## Protein composition of heart from young control mice (C57BL/6N littermates) (rows 1–212 of 4894)

Whole hearts were taken from control littermates of mice that overexpress mitochondrial transcription factor A (TFAM). The tissue was ground, digested and measured by isobaric-tag mass spectrometry. Because the overexpressing littermates die early after birth, these animals are young.

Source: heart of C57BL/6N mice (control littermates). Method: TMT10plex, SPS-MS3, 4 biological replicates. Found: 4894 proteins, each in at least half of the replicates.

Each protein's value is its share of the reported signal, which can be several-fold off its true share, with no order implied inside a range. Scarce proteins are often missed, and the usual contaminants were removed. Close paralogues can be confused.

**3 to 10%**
Myosin-6 (Myh6) [Q02566]; Titin (Ttn) [A2ASS6].

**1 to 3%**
Actin, alpha cardiac muscle 1 (Actc1) [P68033].

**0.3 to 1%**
3-ketoacyl-CoA thiolase, mitochondrial (Acaa2) [Q8BWT1]; Medium-chain specific acyl-CoA dehydrogenase, mitochondrial (Acadm) [P45952]; Aconitate hydratase, mitochondrial (Aco2) [Q99KI0]; Alpha-actinin-2 (Actn2) [Q9JI91]; AHNAK nucleoprotein (Ahnak) [E9Q616]; Albumin (Alb) [P07724]; ATP synthase F(1) complex subunit alpha, mitochondrial (Atp5f1a) [Q03265]; ATP synthase F(1) complex catalytic subunit beta, mitochondrial (Atp5f1b) [P56480]; Creatine kinase M-type (Ckm) [P07310]; Creatine kinase S-type, mitochondrial (Ckmt2) [Q6P8J7]; Desmoplakin (Dsp) [E9Q557]; Fatty acid-binding protein, heart (Fabp3) [P11404]; Fatty acid-binding protein, adipocyte (Fabp4) [P04117]; Histone H2B type 1-F/J/L (H2bc7/Hist1h2bp/H2bc1) [P10853]; Histone H4 (H4c1) [P62806]; Trifunctional enzyme subunit alpha, mitochondrial (Hadha) [Q8BMS1]; Hemoglobin subunit alpha (Hba) [P01942]; Beta-globin (Hbb-bs) [A8DUK4]; Heat shock cognate 71 kDa protein (Hspa8) [P63017]; Stress-70 protein, mitochondrial (Hspa9) [P38647]; 60 kDa heat shock protein, mitochondrial (Hspd1) [P63038]; Isocitrate dehydrogenase [NADP], mitochondrial (Idh2) [P54071]; Malate dehydrogenase, mitochondrial (Mdh2) [P08249]; Myosin-binding protein C, cardiac-type (Mybpc3) [O70468]; Myosin-9 (Myh9) [Q8VDD5]; Myosin regulatory light chain 2, ventricular/cardiac muscle isoform (Myl2) [P51667].
Myosin light chain 3 (Myl3) [P09542]; Myomesin-1 (Myom1) [Q62234]; Nascent polypeptide-associated complex subunit alpha, muscle-specific form (Naca) [P70670]; Nebulette (Nebl) [B7ZCI2]; Obscurin (Obscn) [A2AAJ9]; Phosphoglycerate kinase 1 (Pgk1) [P09411]; Plectin (Plec) [Q9QXS1]; ADP/ATP translocase 1 (Slc25a4) [P48962]; Spectrin alpha chain, non-erythrocytic 1 (Sptan1) [A3KGU9]; Troponin I, cardiac muscle (Tnni3) [P48787]; Tropomyosin alpha-1 chain (Tpm1) [P58771].

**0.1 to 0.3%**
Long-chain specific acyl-CoA dehydrogenase, mitochondrial (Acadl) [P51174]; Very long-chain specific acyl-CoA dehydrogenase, mitochondrial (Acadvl) [P50544]; Acetyl-CoA acetyltransferase, mitochondrial (Acat1) [Q8QZT1]; Actin, cytoplasmic 1 (Actb) [P60710]; Adenylate kinase isoenzyme 1 (Ak1) [Q9R0Y5]; Fructose-bisphosphate aldolase A (Aldoa) [P05064]; Annexin (Anxa6) [F8WIT2]; Apolipoprotein A-I (Apoa1) [Q00623]; Apolipoprotein A-IV (Apoa4) [P06728]; ATP synthase F(1) complex subunit gamma, mitochondrial (Atp5f1c) [Q91VR2]; ATP synthase peripheral stalk subunit d, mitochondrial (Atp5pd) [Q9DCX2]; ATP synthase peripheral stalk subunit F6, mitochondrial (Atp5pf) [P97450]; ATP synthase peripheral stalk subunit OSCP, mitochondrial (Atp5po) [Q9DB20]; Complement C3 (C3) [P01027]; Caveolae-associated protein 1 (Cavin1) [O54724]; Cofilin-1 (Cfl1) [P18760]; MICOS complex subunit Mic19 (Chchd3) [Q9CRB9]; Collagen alpha-3(VI) chain (Col6a3) [E9PWQ3]; Cytochrome c oxidase subunit 5A, mitochondrial (Cox5a) [P12787]; Cytochrome c oxidase subunit 5B, mitochondrial (Cox5b) [P19536]; Cytochrome c oxidase subunit 6C (Cox6c) [Q9CPQ1]; Carnitine O-acetyltransferase (Crat) [P47934]; Citrate synthase, mitochondrial (Cs) [Q9CZU6].
Cytochrome c, somatic (Cycs) [P62897]; Desmin (Des) [P31001]; Dihydrolipoyllysine-residue acetyltransferase component of pyruvate dehydrogenase complex, mitochondrial (Dlat) [Q8BMF4]; Dihydrolipoyl dehydrogenase, mitochondrial (Dld) [O08749]; Dystrophin (Dmd) [P11531]; Cytoplasmic dynein 1 heavy chain 1 (Dync1h1) [Q9JHU4]; Elongation factor 1-alpha 1 (Eef1a1) [P10126]; Elongation factor 2 (Eef2) [P58252]; Alpha-enolase (Eno1) [P17182]; Beta-enolase (Eno3) [P21550]; Electron transfer flavoprotein subunit alpha, mitochondrial (Etfa) [Q99LC5]; Electron transfer flavoprotein subunit beta (Etfb) [Q9DCW4]; Electron transfer flavoprotein-ubiquinone oxidoreductase, mitochondrial (Etfdh) [Q921G7]; Fibrinogen alpha chain (Fga) [E9PV24]; Fibrinogen beta chain (Fgb) [Q8K0E8]; Fumarate hydratase, mitochondrial (Fh) [P97807]; Filamin-A (Flna) [Q8BTM8]; Filamin-C (Flnc) [Q8VHX6]; Gm20425 [E9Q035]; Aspartate aminotransferase, mitochondrial (Got2) [P05202]; Histone H1.3 (H1-3) [P43277]; Histone H3.2 (H3c2) [P84228]; Trifunctional enzyme subunit beta, mitochondrial (Hadhb) [Q99JY0].
Heterogeneous nuclear ribonucleoproteins A2/B1 (Hnrnpa2b1) [O88569]; Heterogeneous nuclear ribonucleoprotein A3 (Hnrnpa3) [Q8BG05]; Heterogeneous nuclear ribonucleoprotein M (Hnrnpm) [Q9D0E1]; Heat shock protein HSP 90-beta (Hsp90ab1) [P11499]; Endoplasmin (Hsp90b1) [P08113]; Endoplasmic reticulum chaperone BiP (Hspa5) [P20029]; 10 kDa heat shock protein, mitochondrial (Hspe1) [Q64433]; Basement membrane-specific heparan sulfate proteoglycan core protein (Hspg2) [Q05793]; Isocitrate dehydrogenase [NAD] subunit alpha, mitochondrial (Idh3a) [Q9D6R2]; MICOS complex subunit Mic60 (Immt) [Q8CAQ8]; Laminin subunit alpha-2 (Lama2) [Q60675]; Laminin subunit beta-1 (Lamb1) [P02469]; Laminin subunit gamma-1 (Lamc1) [P02468]; LIM domain-binding protein 3 (Ldb3) [Q9JKS4]; L-lactate dehydrogenase B chain (Ldhb) [P16125]; Prelamin-A/C (Lmna) [P48678]; Lamin-B1 (Lmnb1) [P14733]; Leucine-rich PPR motif-containing protein, mitochondrial (Lrpprc) [Q6PB66]; Microtubule-actin cross-linking factor 1, isoforms 1/2/3/4 (Macf1) [Q9QXZ0]; Myoglobin (Mb) [P04247]; Malate dehydrogenase, cytoplasmic (Mdh1) [P14152]; Moesin (Msn) [P26041]; Myosin-11 (Myh11) [O08638].
Myomesin 2 (Myom2) [Q14BI5]; Myozenin-2 (Myoz2) [Q9JJW5]; Nucleolin (Ncl) [P09405]; Cytochrome c oxidase subunit NDUFA4 (Ndufa4) [Q62425]; NADH dehydrogenase [ubiquinone] 1 alpha subcomplex subunit 5 (Ndufa5) [Q9CPP6]; NADH dehydrogenase [ubiquinone] 1 beta subcomplex subunit 10 (Ndufb10) [Q9DCS9]; NADH-ubiquinone oxidoreductase 75 kDa subunit, mitochondrial (Ndufs1) [Q91VD9]; NADH dehydrogenase [ubiquinone] iron-sulfur protein 5 (Ndufs5) [Q99LY9]; NADH dehydrogenase [ubiquinone] flavoprotein 1, mitochondrial (Ndufv1) [Q91YT0]; Nexilin (Nexn) [Q7TPW1]; Nucleoside diphosphate kinase B (Nme2) [Q01768]; NAD(P) transhydrogenase, mitochondrial (Nnt) [Q61941]; 2-oxoglutarate dehydrogenase complex component E1 (Ogdh) [Q60597]; Pyruvate dehydrogenase E1 component subunit alpha, somatic form, mitochondrial (Pdha1) [P35486]; Pyruvate dehydrogenase E1 component subunit beta, mitochondrial (Pdhb) [Q9D051]; Protein disulfide-isomerase A3 (Pdia3) [P27773]; Phosphoglycerate mutase 2 (Pgam2) [O70250]; Pyruvate kinase PKM (Pkm) [P52480]; Peptidyl-prolyl cis-trans isomerase A (Ppia) [P17742]; Protein phosphatase 1 regulatory subunit 12B (Ppp1r12b) [Q8BG95]; Peroxiredoxin-5, mitochondrial (Prdx5) [P99029]; Large ribosomal subunit protein uL5 (Rpl11) [Q9CXW4]; Large ribosomal subunit protein uL4 (Rpl4) [Q9D8E6].
Large ribosomal subunit protein uL18 (Rpl5) [P47962]; Small ribosomal subunit protein eS7 (Rps7) [P62082]; Ribosome-binding protein 1 (Rrbp1) [Q99PL5]; Succinate dehydrogenase [ubiquinone] flavoprotein subunit, mitochondrial (Sdha) [Q8K2B3]; Serpin H1 (Serpinh1) [P19324]; ADP/ATP translocase 2 (Slc25a5) [P51881]; Superoxide dismutase [Cu-Zn] (Sod1) [P08228]; Spectrin beta chain, erythrocytic (Sptb) [P15508]; Spectrin beta chain, non-erythrocytic 1 (Sptbn1) [Q62261]; Stress-induced-phosphoprotein 1 (Stip1) [Q60864]; Succinate--CoA ligase [ADP-forming] subunit beta, mitochondrial (Sucla2) [Q9Z2I9]; Succinate--CoA ligase [ADP/GDP-forming] subunit alpha, mitochondrial (Suclg1) [Q9WUM5]; Transketolase (Tkt) [P40142]; Talin-1 (Tln1) [P26039]; Talin-2 (Tln2) [Q71LX4]; Troponin C, slow skeletal and cardiac muscles (Tnnc1) [P19123]; Troponin T, cardiac muscle (Tnnt2) [Q6P3Z7]; Triosephosphate isomerase (Tpi1) [P17751]; Elongation factor Tu, mitochondrial (Tufm) [Q8BFR5]; Cytochrome b-c1 complex subunit 7 (Uqcrb) [Q9D855]; Cytochrome b-c1 complex subunit 2, mitochondrial (Uqcrc2) [Q9DB77]; Cytochrome b-c1 complex subunit 8 (Uqcrq) [Q9CQ69]; Vinculin (Vcl) [Q64727].
Transitional endoplasmic reticulum ATPase (Vcp) [Q01853]; Non-selective voltage-gated ion channel VDAC1 (Vdac1) [Q60932]; Vimentin (Vim) [P20152]; 14-3-3 protein epsilon (Ywhae) [P62259].

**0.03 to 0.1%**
Actinin alpha 4 (Actn4) [A0A1L1SV25]; Acylphosphatase-2 (Acyp2) [P56375]; Adenylate kinase 2, mitochondrial (Ak2) [Q9WTP6]; Annexin A5 (Anxa5) [P48036]; Sarcoplasmic/endoplasmic reticulum calcium ATPase 2 (Atp2a2) [O55143]; ATP synthase peripheral stalk subunit b, mitochondrial (Atp5pb) [Q9CQQ7]; Cardiomyopathy-associated protein 5 (Cmya5) [E9QLJ0]; Cysteine-rich protein 2 (Crip2) [Q9DCT8]; Catenin alpha-1 (Ctnna1) [P26231]; 2,4-dienoyl-CoA reductase [(3E)-enoyl-CoA-producing], mitochondrial (Decr1) [Q9CQ62]; Dystonin (Dst) [Q91ZU6]; Enoyl-CoA delta isomerase 1, mitochondrial (Eci1) [P42125]; Elongation factor 1-delta (Eef1d) [P57776]; Elongation factor 1-gamma (Eef1g) [Q9D8N0]; Ezrin (Ezr) [P26040]; Filamin-B (Flnb) [Q80X90]; Aspartate aminotransferase, cytoplasmic (Got1) [P05201].
Hydroxyacyl-coenzyme A dehydrogenase, mitochondrial (Hadh) [Q61425]; Vigilin (Hdlbp) [Q8VDJ3]; Adenosine 5'-monophosphoramidase HINT1 (Hint1) [P70349]; Histone H2A type 2-A (Hist2h2aa1/H2ac20) [Q6GSS7]; Hexokinase-1 (Hk1) [P17710]; Hydroxysteroid dehydrogenase-like protein 2 (Hsdl2) [Q2TPA8]; Heat shock 70 kDa protein 4 (Hspa4) [Q61316]; Isocitrate dehydrogenase (Idh3b) [Q91VA7]; Alpha-ketoglutarate dehydrogenase component 4 (Kgd4) [Q9CQX8]; Kinesin-1 heavy chain (Kif5b) [Q61768]; LIM domain only 7 (Lmo7) [F6VG99]; Lon protease homolog, mitochondrial (Lonp1) [Q8CGK3]; Myosin-10 (Myh10) [Q61879]; NADH dehydrogenase [ubiquinone] 1 alpha subcomplex subunit 10, mitochondrial (Ndufa10) [Q99LC3]; NADH dehydrogenase [ubiquinone] 1 alpha subcomplex subunit 7 (Ndufa7) [Q9Z1P6]; NADH dehydrogenase [ubiquinone] 1 alpha subcomplex subunit 9, mitochondrial (Ndufa9) [Q9DC69]; Succinyl-CoA:3-ketoacid coenzyme A transferase 1, mitochondrial (Oxct1) [Q9D0K2].
Pyruvate dehydrogenase protein X component, mitochondrial (Pdhx) [Q8BKZ9]; ATP-dependent 6-phosphofructokinase, muscle type (Pfkm) [P47857]; Prohibitin 1 (Phb1) [P67778]; Prohibitin-2 (Phb2) [O35129]; Large ribosomal subunit protein eL24 (Rpl24) [Q8BP67]; Large ribosomal subunit protein eL6 (Rpl6) [P47911]; Small ribosomal subunit protein eS1 (Rps3a) [P97351]; Succinate dehydrogenase [ubiquinone] iron-sulfur subunit, mitochondrial (Sdhb) [Q9CQA3]; Splicing factor, proline- and glutamine-rich (Sfpq) [Q8VIJ6]; Small nuclear ribonucleoprotein Sm D3 (Snrpd3) [P62320]; Sorbin and SH3 domain containing 2 (Sorbs2) [D3Z080]; Spectrin alpha chain, erythrocytic 1 (Spta1) [P08032]; Sarcalumenin (Srl) [Q7TQ48]; Heterogeneous nuclear ribonucleoprotein Q (Syncrip) [Q7TMK9]; Troponin C, skeletal muscle (Tnnc2) [P20801]; Tensin-1 (Tns1) [E9Q0S6]; Cytochrome b-c1 complex subunit 1, mitochondrial (Uqcrc1) [Q9CZ13].
Cytochrome b-c1 complex subunit Rieske, mitochondrial (Uqcrfs1) [Q9CR68]; von Willebrand factor A domain-containing protein 8 (Vwa8) [Q8CC88].

Titin, cardiac myosin, cardiac actin and myosin light chains dominate, with ATP synthase, fatty-acid oxidation and citric-acid-cycle enzymes behind them. Adipocyte fatty acid-binding protein (Fabp4) probably reflects fat and endothelium around the heart, and hemoglobin and albumin come from blood.